Mus musculus Chmp1b, Charged multivesicular body protein 1b

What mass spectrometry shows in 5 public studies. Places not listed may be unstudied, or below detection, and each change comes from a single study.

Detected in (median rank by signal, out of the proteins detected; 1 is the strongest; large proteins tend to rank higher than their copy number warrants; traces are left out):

  muscle — #1800 of 3500 (1 study)
  somites — #2900 of 7800 (1 study)
  striatum — #2900 of 7200 (2 studies, 2500 to 3300)
  AML12 cells — #2400 of 4100 (1 study)
  anterior presomitic mesoderm — #5000 of 7500 (1 study)
  posterior presomitic mesoderm — #5100 of 7400 (1 study)